Title: ZNF480, Zinc finger protein 480, Homo sapiens

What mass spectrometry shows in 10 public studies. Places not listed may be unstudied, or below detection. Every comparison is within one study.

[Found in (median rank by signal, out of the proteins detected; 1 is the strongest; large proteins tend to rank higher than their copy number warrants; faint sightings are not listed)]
SEM cells — #5400 of 8100 (1 study)
Merkel cell carcinoma xenograft tumor (Homo sapiens with Mus musculus) — #6400 of 11000 (1 study)
embryoid bodies — #6700 of 9500 (1 study)

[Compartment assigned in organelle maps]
nucleus — NCI-H1975 cells, NCI-H727 cells

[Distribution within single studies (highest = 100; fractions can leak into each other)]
MCF7 cells 100, SK-BR-3 cells 74, LCC2 cells 71, HCC1937 cells 67, down to HCC1569 cells 47
MCF7 cells 100, CAL-51 cells 78, BT-20 cells 58, T47D cells 54, down to MDA-MB-157 cells 28

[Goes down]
human hiPSC-derived Ngn2-induced neurons vs human hiPSCs; Ngn2-induced neurons (18 days) vs hiPSCs: 3.7× (n=2)
human iPSC-derived cells carrying doxycycline-inducible NGN2, cultured feeder-free; day 7 of neuronal induction vs undifferentiated iPSCs: 2.7× (n=3)
human iPSC-derived cells carrying doxycycline-inducible NGN2, cultured feeder-free; day 14 of neuronal induction vs undifferentiated iPSCs: 2.4× (n=3)
human NCI-H660 cells; compound T (48 h) vs DMSO: quantified only in H660 DMSO (n=3)
human SEM B-cell acute lymphoblastic leukemia cells carrying an auxin-inducible degron on CTCF; CTCF degradation by IAA (48 h) vs untreated: 1.4× (n=3)
human SW1222 colorectal cancer cells; acidic pH 6.4 vs pH 7.4, both in hypoxia: quantified only in hypoxia pH 7.4 (n=3)

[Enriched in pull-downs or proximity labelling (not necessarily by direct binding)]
His6-tagged bait pull-downs on m-IMAC columns from human MCF-7 cell lysate; His6-Max pull-down vs His6-GFP control pull-down: 4.3× (n=3, technical repeats)